hmg-1.1 HMG box domain-containing protein in Caenorhabditis elegans

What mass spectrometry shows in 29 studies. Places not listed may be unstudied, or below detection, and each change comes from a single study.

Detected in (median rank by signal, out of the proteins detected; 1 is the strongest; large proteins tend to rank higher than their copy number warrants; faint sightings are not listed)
whole animal: rank 460 of 4700 (4 studies, 280 to 1300)
whole organism: rank 510 of 4100 (6 studies, 130 to 860)
gonad: rank 400 of 2500 (1 study)
young adult: rank 650 of 4900 (3 studies, 190 to 1500)
whole body: rank 640 of 4700 (7 studies, 270 to 870)
dauer larva: rank 590 of 3100 (1 study)
larva: rank 640 of 3300 (1 study)
L4 larva: rank 490 of 1700 (1 study)
adult worm: rank 780 of 2100 (1 study)
embryo: rank 750 of 1900 (1 study)
whole worm: rank 740 of 1400 (1 study)
intestine: rank 970 of 2100 (1 study)

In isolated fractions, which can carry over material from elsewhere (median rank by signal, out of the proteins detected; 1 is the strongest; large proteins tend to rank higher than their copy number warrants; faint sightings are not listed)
whole-animal lysate, soluble fraction: rank 230 of 4000 (1 study)
larva, soluble fraction: rank 190 of 790 (1 study)
whole-animal lysate, insoluble fraction: rank 400 of 2700 (1 study)

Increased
adult day 10 vs adult day 1, in single whole adult Caenorhabditis elegans worms: 1.6x (n=10)
adult day 10 vs adult day 5, in single whole adult Caenorhabditis elegans worms: 2.3x (n=10)
UV-B (60 mJ/cm2, 6 h) vs mock treatment, in whole L1 larvae of Caenorhabditis elegans (wild type N2): 1.6x (n=5)
UV-B (60 mJ/cm2, 6 h) vs mock treatment, in whole L1 larvae of Caenorhabditis elegans lin-52(n771) mutants: 1.8x (n=5)
added Sip1 vs no added chaperone, in soluble fraction of lysate from non-synchronized hsp-17 deletion Caenorhabditis elegans heated at 37 °C: 1.5x (n=4)
added Hsp16.2 vs no added chaperone, in insoluble fraction of lysate from non-synchronized hsp-17 deletion Caenorhabditis elegans heated at 37 °C: 3.2x (n=4)
adult day 12 vs adult day 2, both control RNAi, in whole adult Caenorhabditis elegans worms fed E. coli HT115: 3.2x (n=5)

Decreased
day 15 vs day 1 of adulthood, wild type, in whole adult C. elegans worms: 1.6x (n=4)

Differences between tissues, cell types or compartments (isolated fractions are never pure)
gonad vs intestine, single-worm tissue, in Caenorhabditis elegans: 3.4x higher (n=6)
gonad vs intestine, tissue pooled from five worms, in Caenorhabditis elegans: 1.9x higher (n=4)
gonad vs intestine, in Caenorhabditis elegans: 4x higher (n=3)